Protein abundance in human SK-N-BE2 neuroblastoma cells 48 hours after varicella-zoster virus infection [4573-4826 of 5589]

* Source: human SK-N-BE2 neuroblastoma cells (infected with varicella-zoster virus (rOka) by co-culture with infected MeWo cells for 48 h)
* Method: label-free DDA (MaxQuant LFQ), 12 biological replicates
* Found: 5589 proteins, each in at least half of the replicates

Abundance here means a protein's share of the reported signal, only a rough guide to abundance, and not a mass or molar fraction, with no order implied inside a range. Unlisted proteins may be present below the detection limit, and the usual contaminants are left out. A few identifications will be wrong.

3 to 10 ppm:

| Gene | Protein id | Name |
| --- | --- | --- |
| ABCC4 | O15439 | ATP-binding cassette sub-family C member 4 |
| ACAA1 | P09110 | 3-ketoacyl-CoA thiolase, peroxisomal |
| ACD | Q96AP0 | Adrenocortical dysplasia protein homolog |
| ACSS2 | Q9NR19 | Acetyl-coenzyme A synthetase, cytoplasmic |
| AGAP1 | E7EUN2 | Arf-GAP with GTPase, ANK repeat and PH domain-containing protein 1 |
| AGO1 | Q9UL18 | Protein argonaute-1 |
| AK5 | Q9Y6K8 | Adenylate kinase isoenzyme 5 |
| ALG1 | Q9BT22 | Chitobiosyldiphosphodolichol beta-mannosyltransferase |
| ANAPC10 | Q9UM13 | Anaphase-promoting complex subunit 10 |
| ANGEL2 | Q5VTE6 | Protein angel homolog 2 |
| ANKRD28 | O15084 | Serine/threonine-protein phosphatase 6 regulatory ankyrin repeat subunit A |
| AP3M2 | P53677 | AP-3 complex subunit mu-2 |
| APBA2 | Q99767 | Amyloid-beta A4 precursor protein-binding family A member 2 |
| ARHGAP5 | Q13017 | Rho GTPase-activating protein 5 |
| ARHGEF1 | Q92888 | Rho guanine nucleotide exchange factor 1 |
| ARHGEF18 | Q6ZSZ5 | Rho guanine nucleotide exchange factor 18 |
| ASB6 | Q9NWX5 | Ankyrin repeat and SOCS box protein 6 |
| ASH1L | Q9NR48 | Histone-lysine N-methyltransferase ASH1L |
| ATP5IF1 | Q9UII2 | ATPase inhibitor, mitochondrial |
| ATXN3 | P54252 | Ataxin-3 |
| B4GAT1 | O43505 | Beta-1,4-glucuronyltransferase 1 |
| BAG1 | Q99933 | BAG family molecular chaperone regulator 1 |
| BCAP29 | Q9UHQ4 | B-cell receptor-associated protein 29 |
| BCAT2 | O15382 | Branched-chain-amino-acid aminotransferase, mitochondrial |
| BDH1 | Q02338 | D-beta-hydroxybutyrate dehydrogenase, mitochondrial |
| BGN | P21810 | Biglycan |
| BORCS7 | Q96B45 | BLOC-1-related complex subunit 7 |
| BSDC1 | Q9NW68 | BSD domain-containing protein 1 |
| C1orf174 | Q8IYL3 | UPF0688 protein C1orf174 |
| C2CD2L | O14523 | Phospholipid transfer protein C2CD2L |
| CASC3 | O15234 | Protein CASC3 |
| CASP2 | P42575 | Caspase-2 |
| CDC42EP4 | Q9H3Q1 | Cdc42 effector protein 4 |
| CENPC | Q03188 | Centromere protein C |
| CENPH | Q9H3R5 | Centromere protein H |
| CENPQ | Q7L2Z9 | Centromere protein Q |
| CEP350 | Q5VT06 | Centrosome-associated protein 350 |
| CEP78 | Q5JTW2 | Centrosomal protein of 78 kDa |
| CHKA | P35790 | Choline kinase alpha |
| CKAP2L | Q8IYA6 | Cytoskeleton-associated protein 2-like |
| CLASRP | Q8N2M8 | CLK4-associating serine/arginine rich protein |
| CLIP2 | Q9UDT6 | CAP-Gly domain-containing linker protein 2 |
| COMMD1 | Q8N668 | COMM domain-containing protein 1 |
| COQ3 | Q9NZJ6 | Ubiquinone biosynthesis O-methyltransferase, mitochondrial |
| COQ7 | Q99807 | NADPH-dependent 3-demethoxyubiquinone 3-hydroxylase, mitochondrial |
| COX7C | P15954 | Cytochrome c oxidase subunit 7C, mitochondrial |
| CPEB4 | Q17RY0 | Cytoplasmic polyadenylation element-binding protein 4 |
| CPLX1 | O14810 | Complexin-1 |
| CPNE7 | Q9UBL6 | Copine-7 |
| DAB2IP | Q5VWQ8 | Disabled homolog 2-interacting protein |
| DDX59 | Q5T1V6 | Probable ATP-dependent RNA helicase DDX59 |
| DENND10/DENND10P1 | Q8TCE6 | DENN domain-containing protein 10 |
| DNA2 | P51530 | DNA replication ATP-dependent helicase/nuclease DNA2 |
| DNAJB5 | O75953 | DnaJ homolog subfamily B member 5 |
| DNTTIP1 | Q9H147 | Deoxynucleotidyltransferase terminal-interacting protein 1 |
| DOLPP1 | Q86YN1 | Dolichyldiphosphatase 1 |
| EDEM3 | Q9BZQ6 | ER degradation-enhancing alpha-mannosidase-like protein 3 |
| EGFR | P00533 | Epidermal growth factor receptor |
| EIF2D | P41214 | Eukaryotic translation initiation factor 2D |
| EPDR1 | Q9UM22 | Mammalian ependymin-related protein 1 |
| EPHB2 | P29323 | Ephrin type-B receptor 2 |
| ERAP1 | Q9NZ08 | Endoplasmic reticulum aminopeptidase 1 |
| ERGIC3 | Q9Y282 | Endoplasmic reticulum-Golgi intermediate compartment protein 3 |
| EXTL2 | Q9UBQ6 | Exostosin-like 2 |
| FAM171A2 | A8MVW0 | Protein FAM171A2 |
| FBXL18 | Q96ME1 | F-box/LRR-repeat protein 18 |
| FIGNL1 | Q6PIW4 | Fidgetin-like protein 1 |
| FRMD6 | Q96NE9 | FERM domain-containing protein 6 |
| FRYL | O94915 | Protein furry homolog-like |
| FTSJ1 | Q9UET6 | tRNA (cytidine(32)/guanosine(34)-2'-O)-methyltransferase |
| FUT8 | Q9BYC5 | Alpha-(1,6)-fucosyltransferase |
| FXN | Q16595 | Frataxin, mitochondrial |
| FYN | P06241 | Tyrosine-protein kinase Fyn |
| GAB2 | Q9UQC2 | GRB2-associated-binding protein 2 |
| GATD1 | Q8NB37 | Glutamine amidotransferase-like class 1 domain-containing protein 1 |
| GCC2 | Q8IWJ2 | GRIP and coiled-coil domain-containing protein 2 |
| GET1 | O00258 | Guided entry of tail-anchored proteins factor 1 |
| GK/GK3 | P32189 | Glycerol kinase |
| GMDS | O60547 | GDP-mannose 4,6 dehydratase |
| GOLGA1 | Q92805 | Golgin subfamily A member 1 |
| GOLT1B | Q9Y3E0 | Vesicle transport protein GOT1B |
| GPR89B/GPR89A | P0CG08 | Golgi pH regulator B |
| GRK5 | P34947 | G protein-coupled receptor kinase 5 |
| GTF2A1 | P52655 | Transcription initiation factor IIA subunit 1 |
| H3BN98 | H3BN98 | 40S ribosomal protein S15a |
| HAUS8 | Q9BT25 | HAUS augmin-like complex subunit 8 |
| HDAC4 | P56524 | Histone deacetylase 4 |
| HECTD3 | Q5T447 | E3 ubiquitin-protein ligase HECTD3 |
| HELZ | P42694 | Probable helicase with zinc finger domain |
| IFRD1 | O00458 | Interferon-related developmental regulator 1 |
| IGSF3 | O75054 | Immunoglobulin superfamily member 3 |
| INO80 | Q9ULG1 | Chromatin-remodeling ATPase INO80 |
| INSM2 | Q96T92 | Insulinoma-associated protein 2 |
| INSR | P06213 | Insulin receptor |
| IP6K1 | Q92551 | Inositol hexakisphosphate kinase 1 |
| ITGA2 | P17301 | Integrin alpha-2 |
| ITM2C | Q9NQX7 | Integral membrane protein 2C |
| JPH1 | Q9HDC5 | Junctophilin-1 |
| KANSL3 | Q9P2N6 | KAT8 regulatory NSL complex subunit 3 |
| KBTBD6/KBTBD7 | Q86V97 | Kelch repeat and BTB domain-containing protein 6 |
| KIAA1143 | Q96AT1 | Uncharacterized protein KIAA1143 |
| KMT5B | Q4FZB7 | Histone-lysine N-methyltransferase KMT5B |
| LCMT2 | O60294 | tRNA wybutosine-synthesizing protein 4 |
| LIPA | P38571 | Lysosomal acid lipase/cholesteryl ester hydrolase |
| LIX1L | Q8IVB5 | LIX1-like protein |
| LYSMD1 | Q96S90 | LysM and putative peptidoglycan-binding domain-containing protein 1 |
| MAGI3 | Q5TCQ9 | Membrane-associated guanylate kinase, WW and PDZ domain-containing protein 3 |
| MAP3K1 | Q13233 | Mitogen-activated protein kinase kinase kinase 1 |
| MAP7 | Q14244 | Ensconsin |
| MAP7D2 | Q96T17 | MAP7 domain-containing protein 2 |
| MBNL2 | Q5VZF2 | Muscleblind-like protein 2 |
| MED18 | Q9BUE0 | Mediator of RNA polymerase II transcription subunit 18 |
| MED25 | Q71SY5 | Mediator of RNA polymerase II transcription subunit 25 |
| METTL15 | A6NJ78 | 12S rRNA N(4)-cytidine methyltransferase METTL15 |
| MICU1 | Q9BPX6 | Calcium uptake protein 1, mitochondrial |
| MIEN1 | Q9BRT3 | Migration and invasion enhancer 1 |
| MLX | Q9UH92 | Max-like protein X |
| MTARC1 | Q5VT66 | Mitochondrial amidoxime-reducing component 1 |
| MTERF4 | Q7Z6M4 | Transcription termination factor 4, mitochondrial |
| MTFR1L | Q9H019 | Mitochondrial fission regulator 1-like |
| MTMR2 | Q13614 | Phosphatidylinositol-3,5-bisphosphate 3-phosphatase MTMR2 |
| MTUS1 | Q9ULD2 | Microtubule-associated tumor suppressor 1 |
| MYADM | Q96S97 | Myeloid-associated differentiation marker |
| N4BP1 | O75113 | NEDD4-binding protein 1 |
| NAA30 | Q147X3 | N-alpha-acetyltransferase 30 |
| NDE1 | Q9NXR1 | Nuclear distribution protein nudE homolog 1 |
| NDUFB6 | O95139 | NADH dehydrogenase [ubiquinone] 1 beta subcomplex subunit 6 |
| NECAP1 | Q8NC96 | Adaptin ear-binding coat-associated protein 1 |
| NECAP2 | Q9NVZ3 | Adaptin ear-binding coat-associated protein 2 |
| NEU1 | Q99519 | Sialidase-1 |
| NGRN | Q9NPE2 | Neugrin |
| NKAPD1 | Q6ZUT1 | Uncharacterized protein NKAPD1 |
| NKTR | P30414 | NK-tumor recognition protein |
| NME4 | O00746 | Nucleoside diphosphate kinase, mitochondrial |
| NOM1 | Q5C9Z4 | Nucleolar MIF4G domain-containing protein 1 |
| NOVA2 | Q9UNW9 | RNA-binding protein Nova-2 |
| NSG2 | Q9Y328 | Neuronal vesicle trafficking-associated protein 2 |
| NSMCE1 | Q8WV22 | Non-structural maintenance of chromosomes element 1 homolog |
| NUDT2 | P50583 | Bis(5'-nucleosyl)-tetraphosphatase [asymmetrical] |
| OTUD7B | Q6GQQ9 | OTU domain-containing protein 7B |
| P3H3 | Q8IVL6 | Prolyl 3-hydroxylase 3 |
| PARG | Q86W56 | Poly(ADP-ribose) glycohydrolase |
| PATZ1 | Q9HBE1 | POZ-, AT hook-, and zinc finger-containing protein 1 |
| PAXX | Q9BUH6 | Protein PAXX |
| PDE2A | O00408 | cGMP-dependent 3',5'-cyclic phosphodiesterase |
| PDE4DIP | Q5VU43 | Myomegalin |
| PDF | Q9HBH1 | Peptide deformylase, mitochondrial |
| PDIA5 | Q14554 | Protein disulfide-isomerase A5 |
| PDZD8 | Q8NEN9 | PDZ domain-containing protein 8 |
| PEX1 | O43933 | Peroxisomal ATPase PEX1 |
| PEX11B | O96011 | Peroxisomal membrane protein 11B |
| PEX13 | Q92968 | Peroxisomal membrane protein PEX13 |
| PEX16 | Q9Y5Y5 | Peroxisomal membrane protein PEX16 |
| PGGT1B | P53609 | Geranylgeranyl transferase type-1 subunit beta |
| PIGG | Q5H8A4 | GPI ethanolamine phosphate transferase 2, catalytic subunit |
| PIK3C3 | Q8NEB9 | Phosphatidylinositol 3-kinase catalytic subunit type 3 |
| PLCXD3 | Q63HM9 | PI-PLC X domain-containing protein 3 |
| PLEKHA1 | Q9HB21 | Pleckstrin homology domain-containing family A member 1 |
| PMS1 | P54277 | PMS1 protein homolog 1 |
| PNKP | Q96T60 | Bifunctional polynucleotide phosphatase/kinase |
| POLE2 | P56282 | DNA polymerase epsilon subunit 2 |
| POLE4 | Q9NR33 | DNA polymerase epsilon subunit 4 |
| POM121C | A8CG34 | Nuclear envelope pore membrane protein POM 121C |
| PON2 | Q15165 | Serum paraoxonase/arylesterase 2 |
| PRR3 | P79522 | Proline-rich protein 3 |
| PTPMT1 | Q8WUK0 | Phosphatidylglycerophosphatase and protein-tyrosine phosphatase 1 |
| QSER1 | Q2KHR3 | Glutamine and serine-rich protein 1 |
| RAB13 | P51153 | Ras-related protein Rab-13 |
| RAB24 | Q969Q5 | Ras-related protein Rab-24 |
| RAB33B | Q9H082 | Ras-related protein Rab-33B |
| RAP1B/RAP1BL | P61224 | Ras-related protein Rap-1b |
| RASA1 | P20936 | Ras GTPase-activating protein 1 |
| RCN3 | Q96D15 | Reticulocalbin-3 |
| RECQL5 | O94762 | ATP-dependent DNA helicase Q5 |
| RFX3 | P48380 | Transcription factor RFX3 |
| RIMOC1 | A6NDU8 | RAB7A-interacting MON1-CCZ1 complex subunit 1 |
| RLIG1 | Q8N999 | RNA ligase 1 |
| RMI1 | Q9H9A7 | RecQ-mediated genome instability protein 1 |
| RNF13 | O43567 | E3 ubiquitin-protein ligase RNF13 |
| RNF169 | Q8NCN4 | E3 ubiquitin-protein ligase RNF169 |
| RNF5 | Q99942 | E3 ubiquitin-protein ligase RNF5 |
| RPP40 | O75818 | Ribonuclease P protein subunit p40 |
| RUSF1 | Q96GQ5 | RUS family member 1 |
| SCAMP4 | Q969E2 | Secretory carrier-associated membrane protein 4 |
| SDC2 | P34741 | Syndecan-2 |
| SHANK2 | Q9UPX8 | SH3 and multiple ankyrin repeat domains protein 2 |
| SIRT6 | Q8N6T7 | NAD-dependent protein deacylase sirtuin-6 |
| SLC25A46 | Q96AG3 | Mitochondrial outer membrane protein SLC25A46 |
| SLC4A7 | Q9Y6M7 | Sodium bicarbonate cotransporter 3 |
| SLC6A15 | Q9H2J7 | Sodium-dependent neutral amino acid transporter B(0)AT2 |
| SLC7A2 | P52569 | Cationic amino acid transporter 2 |
| SLMAP | Q14BN4 | Sarcolemmal membrane-associated protein |
| SMARCAL1 | Q9NZC9 | SWI/SNF-related matrix-associated actin-dependent regulator of chromatin subfamily A-like protein 1 |
| SNX30 | Q5VWJ9 | Sorting nexin-30 |
| SNX7 | Q9UNH6 | Sorting nexin-7 |
| ST3GAL4 | Q11206 | CMP-N-acetylneuraminate-beta-galactosamide-alpha-2,3-sialyltransferase 4 |
| STAM2 | O75886 | Signal transducing adapter molecule 2 |
| STARD7 | Q9NQZ5 | StAR-related lipid transfer protein 7, mitochondrial |
| STEEP1 | Q9H5V9 | STING ER exit protein |
| STK11IP | Q8N1F8 | Serine/threonine-protein kinase 11-interacting protein |
| SURF1 | Q15526 | Surfeit locus protein 1 |
| SYVN1 | Q86TM6 | E3 ubiquitin-protein ligase synoviolin |
| TAF1C | Q15572 | TATA box-binding protein-associated factor RNA polymerase I subunit C |
| TANC2 | Q9HCD6 | Protein TANC2 |
| TAX1BP3 | O14907 | Tax1-binding protein 3 |
| TDRD3 | Q9H7E2 | Tudor domain-containing protein 3 |
| TEX264 | Q9Y6I9 | Testis-expressed protein 264 |
| TIAM1 | Q13009 | Rho guanine nucleotide exchange factor TIAM1 |
| TIMM22 | Q9Y584 | Mitochondrial import inner membrane translocase subunit Tim22 |
| TMED3 | Q9Y3Q3 | Transmembrane emp24 domain-containing protein 3 |
| TMEM126B | Q8IUX1 | Complex I assembly factor TMEM126B, mitochondrial |
| TMEM223 | A0PJW6 | Transmembrane protein 223 |
| TMEM245 | Q9H330 | Transmembrane protein 245 |
| TMEM65 | Q6PI78 | Transmembrane protein 65 |
| TMEM68 | Q96MH6 | DGAT1/2-independent enzyme synthesizing storage lipids |
| TMTC2 | Q8N394 | Protein O-mannosyl-transferase TMTC2 |
| TMX2 | Q9Y320 | Thioredoxin-related transmembrane protein 2 |
| TNRC6C | Q9HCJ0 | Trinucleotide repeat-containing gene 6C protein |
| TOR1A | O14656 | Torsin-1A |
| TOR3A | Q9H497 | Torsin-3A |
| TRMT11 | Q7Z4G4 | tRNA (guanine(10)-N(2))-methyltransferase TRMT11 |
| TTC19 | Q6DKK2 | Tetratricopeptide repeat protein 19, mitochondrial |
| TTC8 | Q8TAM2 | Tetratricopeptide repeat protein 8 |
| TTI2 | Q6NXR4 | TELO2-interacting protein 2 |
| UNC119B | A6NIH7 | Protein unc-119 homolog B |
| URI1 | O94763 | Unconventional prefoldin RPB5 interactor 1 |
| USP13 | Q92995 | Ubiquitin carboxyl-terminal hydrolase 13 |
| USP16 | Q9Y5T5 | Ubiquitin carboxyl-terminal hydrolase 16 |
| USP34 | Q70CQ2 | Ubiquitin carboxyl-terminal hydrolase 34 |
| USP37 | Q86T82 | Ubiquitin carboxyl-terminal hydrolase 37 |
| VASP | P50552 | Vasodilator-stimulated phosphoprotein |
| VPS13B | Q7Z7G8 | Intermembrane lipid transfer protein VPS13B |
| VPS25 | Q9BRG1 | Vacuolar protein-sorting-associated protein 25 |
| VPS50 | Q96JG6 | Syndetin |
| WARS2 | Q9UGM6 | Tryptophan--tRNA ligase, mitochondrial |
| WASHC3 | Q9Y3C0 | WASH complex subunit 3 |
| WDCP | Q9H6R7 | WD repeat and coiled-coil-containing protein |
| WDR13 | Q9H1Z4 | WD repeat-containing protein 13 |
| WDR41 | Q9HAD4 | WD repeat-containing protein 41 |
| WDR45B | Q5MNZ6 | WD repeat domain phosphoinositide-interacting protein 3 |
| WDR48 | Q8TAF3 | WD repeat-containing protein 48 |
| WDR59 | Q6PJI9 | GATOR2 complex protein WDR59 |
| WDR6 | Q9NNW5 | tRNA (34-2'-O)-methyltransferase regulator WDR6 |
| WDR81 | Q562E7 | WD repeat-containing protein 81 |
| YIF1A | O95070 | Protein YIF1A |
| ZBTB40 | Q9NUA8 | Zinc finger and BTB domain-containing protein 40 |
| ZC3H7B | Q9UGR2 | Zinc finger CCCH domain-containing protein 7B |
| ZEB2 | O60315 | Zinc finger E-box-binding homeobox 2 |
| ZFAND5 | O76080 | AN1-type zinc finger protein 5 |
| ZFHX3 | Q15911 | Zinc finger homeobox protein 3 |
| ZMYND11 | Q15326 | Zinc finger MYND domain-containing protein 11 |
| ZNF316 | A6NFI3 | Zinc finger protein 316 |
| ZNF668 | Q96K58 | Zinc finger protein 668 |
| ZNHIT6 | Q9NWK9 | Box C/D snoRNA protein 1 |